Title: Proteome changes in human THP-1 macrophages polarized with IL-4 and IL-13 (M2-like)

PMA-differentiated THP-1 macrophages were treated for 48 hours with IL-4 and IL-13, which drive an alternatively activated, M2-like state through STAT6, and compared with unpolarized M0 macrophages.

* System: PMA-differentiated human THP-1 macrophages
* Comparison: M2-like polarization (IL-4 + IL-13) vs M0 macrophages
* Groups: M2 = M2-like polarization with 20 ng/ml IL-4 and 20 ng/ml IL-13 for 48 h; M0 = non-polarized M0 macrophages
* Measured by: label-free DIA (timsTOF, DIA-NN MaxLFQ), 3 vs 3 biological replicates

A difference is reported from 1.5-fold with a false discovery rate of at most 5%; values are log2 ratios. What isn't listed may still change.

Of 5509 proteins compared, 52 were higher and 40 lower in “M2” than in “M0”.

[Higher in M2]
Protein-glutamine gamma-glutamyltransferase 2 (TGM2) [P21980]: +3.2, 3/3 agree; HLA class II histocompatibility antigen, DR alpha chain (HLA-DRA) [P01903]: +2.2, 3/3 agree; HLA class II histocompatibility antigen, DRB1 beta chain (HLA-DRB1) [P01911]: +2.2, 3/3 agree; Dipeptidyl peptidase 1 (CTSC) [P53634]: +1.8, 3/3 agree; Fibronectin (FN1) [P02751]: +1.8, 3/3 agree; Sortilin (SORT1) [Q99523]: +1.8, 3/3 agree; Creatine kinase B-type (CKB) [P12277]: +1.8, 3/3 agree; HIG1 domain family member 2A, mitochondrial (HIGD2A) [Q9BW72]: +1.7, 2/2 agree; Collagen alpha-1(VI) chain (COL6A1) [P12109]: +1.7, 3/3 agree; Raftlin (RFTN1) [Q14699]: +1.6, 3/3 agree; Collagen alpha-2(VI) chain (COL6A2) [P12110]: +1.4, 3/3 agree; HLA class II histocompatibility antigen gamma chain (CD74) [P04233]: +1.3, 3/3 agree; Liprin-beta-1 (PPFIBP1) [Q86W92]: +1.2, 3/3 agree; RNA-binding protein 3 (RBM3) [P98179]: +1.1, 3/3 agree; Nuclear factor of activated T-cells, cytoplasmic 2 (NFATC2) [Q13469]: +1.1, 3/3 agree; Kinetochore-associated protein NSL1 homolog (NSL1) [Q96IY1]: +1.0, 3/3 agree; Sulfhydryl oxidase 1 (QSOX1) [O00391]: +1.0, 3/3 agree; Integrin alpha-M (ITGAM) [P11215]: +1.0, 3/3 agree; Cysteine-rich protein 1 (CRIP1) [P50238]: +1.0, 3/3 agree; Translation machinery-associated protein 16 (TMA16) [Q96EY4]: +0.9, 3/3 agree; Fatty acyl-CoA reductase 2 (FAR2) [Q96K12]: +0.9, 3/3 agree; Myosin regulatory light polypeptide 9 (MYL9) [P24844]: +0.9, 3/3 agree; Epidermal growth factor receptor substrate 15 (EPS15) [P42566]: +0.9, 3/3 agree; ATP-dependent 6-phosphofructokinase, platelet type (PFKP) [Q01813]: +0.9, 3/3 agree; Small ribosomal subunit protein uS14 (RPS29) [P62273]: +0.8, 3/3 agree; Leukosialin (SPN) [P16150]: +0.8, 3/3 agree; Voltage-gated hydrogen channel 1 (HVCN1) [Q96D96]: +0.8, 3/3 agree; Caspase recruitment domain-containing protein 9 (CARD9) [Q9H257]: +0.8, 3/3 agree.
Rho GTPase-activating protein 26 (ARHGAP26) [Q9UNA1]: +0.8, 3/3 agree; Lipoprotein lipase (LPL) [P06858]: +0.8, 3/3 agree; Creatine kinase U-type, mitochondrial (CKMT1A) [P12532]: +0.8, 3/3 agree; Bifunctional 3'-phosphoadenosine 5'-phosphosulfate synthase 2 (PAPSS2) [O95340]: +0.7, 3/3 agree; 18S rRNA (guanine-N(7))-methyltransferase (BUD23) [O43709]: +0.7, 3/3 agree; Ubiquitin-conjugating enzyme E2 A (UBE2A) [P49459]: +0.7, 3/3 agree; Arginine/serine-rich protein PNISR (PNISR) [Q8TF01]: +0.7, 3/3 agree; Protein LTV1 homolog (LTV1) [Q96GA3]: +0.7, 3/3 agree; Docking protein 2 (DOK2) [O60496]: +0.7, 3/3 agree; Band 4.1-like protein 2 (EPB41L2) [O43491]: +0.6, 3/3 agree; Glutathione S-transferase kappa 1 (GSTK1) [Q9Y2Q3]: +0.6, 3/3 agree; L-amino-acid oxidase (IL4I1) [Q96RQ9]: +0.6, 3/3 agree; Nectin-2 (NECTIN2) [Q92692]: +0.6, 3/3 agree; Long-chain fatty acid transport protein 3 (SLC27A3) [Q5K4L6]: +0.6, 3/3 agree; Bone marrow stromal antigen 2 (BST2) [Q10589]: +0.6, 3/3 agree; Band 4.1-like protein 3 (EPB41L3) [Q9Y2J2]: +0.6, 3/3 agree; Dihydropyrimidine dehydrogenase [NADP(+)] (DPYD) [Q12882]: +0.6, 3/3 agree; Pleckstrin homology domain-containing family F member 1 (PLEKHF1) [Q96S99]: +0.6, 3/3 agree; Cytosolic acyl coenzyme A thioester hydrolase (ACOT7) [O00154]: +0.6, 3/3 agree.

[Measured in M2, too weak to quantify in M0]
Polyunsaturated fatty acid lipoxygenase ALOX15 (ALOX15) [P16050]: 3/3 replicates; Low affinity immunoglobulin epsilon Fc receptor (FCER2) [P06734]: 3/3 replicates; Tumor suppressor candidate 2 (TUSC2) [O75896]: 3/3 replicates; Disks large homolog 1 (DLG1) [Q12959]: 3/3 replicates; Phosphatidylinositol-3,5-bisphosphate 3-phosphatase MTMR3 (MTMR3) [Q13615]: 3/3 replicates.

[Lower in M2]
Monocyte differentiation antigen CD14 (CD14) [P08571]: -2.1, 3/3 agree; Lysozyme C (LYZ) [P61626]: -1.9, 3/3 agree; Myeloperoxidase (MPO) [P05164]: -1.5, 2/2 agree; High affinity immunoglobulin epsilon receptor subunit gamma (FCER1G) [P30273]: -1.4, 3/3 agree; Large neutral amino acids transporter small subunit 2 (SLC7A8) [Q9UHI5]: -1.3, 3/3 agree; Legumain (LGMN) [Q99538]: -1.3, 3/3 agree; 17-beta-hydroxysteroid dehydrogenase type 6 (HSD17B6) [O14756]: -1.3, 2/2 agree; High affinity immunoglobulin gamma Fc receptor I (FCGR1A) [P12314]: -1.2, 3/3 agree; C5a anaphylatoxin chemotactic receptor 1 (C5AR1) [P21730]: -1.1, 3/3 agree; Protein-arginine deiminase type-2 (PADI2) [Q9Y2J8]: -1.0, 3/3 agree; LisH domain-containing protein ARMC9 (ARMC9) [Q7Z3E5]: -0.9, 3/3 agree; Integrin alpha-L (ITGAL) [P20701]: -0.9, 3/3 agree; Phosphatidylglycerophosphatase and protein-tyrosine phosphatase 1 (PTPMT1) [Q8WUK0]: -0.9, 3/3 agree.
Angiotensinogen (AGT) [P01019]: -0.9, 3/3 agree; Tissue alpha-L-fucosidase (FUCA1) [P04066]: -0.8, 3/3 agree; Transport and Golgi organization protein 2 homolog (TANGO2) [Q6ICL3]: -0.8, 3/3 agree; Sterol 26-hydroxylase, mitochondrial (CYP27A1) [Q02318]: -0.8, 3/3 agree; Glutamine synthetase (GLUL) [P15104]: -0.8, 3/3 agree; Integrin alpha-6 (ITGA6) [P23229]: -0.8, 3/3 agree; Arachidonate 5-lipoxygenase-activating protein (ALOX5AP) [P20292]: -0.8, 3/3 agree; Cathepsin D (CTSD) [P07339]: -0.8, 3/3 agree; Mitochondrial import inner membrane translocase subunit Tim17-B (TIMM17B) [O60830]: -0.7, 3/3 agree; Transmembrane glycoprotein NMB (GPNMB) [Q14956]: -0.7, 3/3 agree; Heme oxygenase 1 (HMOX1) [P09601]: -0.7, 3/3 agree; Zinc finger FYVE domain-containing protein 26 (ZFYVE26) [Q68DK2]: -0.7, 3/3 agree; CD9 antigen (CD9) [P21926]: -0.7, 3/3 agree.
N-acetylneuraminate lyase (NPL) [Q9BXD5]: -0.7, 3/3 agree; Leukocyte-associated immunoglobulin-like receptor 1 (LAIR1) [Q6GTX8]: -0.7, 3/3 agree; Transducin-like enhancer protein 3 (TLE3) [Q04726]: -0.7, 3/3 agree; Myristoylated alanine-rich C-kinase substrate (MARCKS) [P29966]: -0.7, 3/3 agree; Long-chain fatty acid transport protein 1 (SLC27A1) [Q6PCB7]: -0.7, 3/3 agree; Ras-related protein Rab-7b (RAB7B) [Q96AH8]: -0.6, 3/3 agree; Integral membrane protein 2B (ITM2B) [Q9Y287]: -0.6, 3/3 agree; Scavenger receptor cysteine-rich type 1 protein M130 (CD163) [Q86VB7]: -0.6, 3/3 agree; Calcium uniporter protein, mitochondrial (MCU) [Q8NE86]: -0.6, 3/3 agree; Sestrin-1 (SESN1) [Q9Y6P5]: -0.6, 3/3 agree; FYVE, RhoGEF and PH domain-containing protein 3 (FGD3) [Q5JSP0]: -0.6, 3/3 agree; Pre-B-cell leukemia transcription factor-interacting protein 1 (PBXIP1) [Q96AQ6]: -0.6, 3/3 agree; NADPH oxidase 2 (CYBB) [P04839]: -0.6, 3/3 agree.
P2X purinoceptor 4 (P2RX4) [Q99571]: -0.6, 3/3 agree.

Transglutaminase 2, 15-lipoxygenase (ALOX15) and the low-affinity IgE receptor CD23 (FCER2), well-known IL-4/IL-13 targets in human macrophages, lead the increases. Several proteins induced during PMA differentiation, including CD14, GPNMB, ALOX5AP and CD163, are lower, so part of this change shifts back toward the undifferentiated monocyte profile.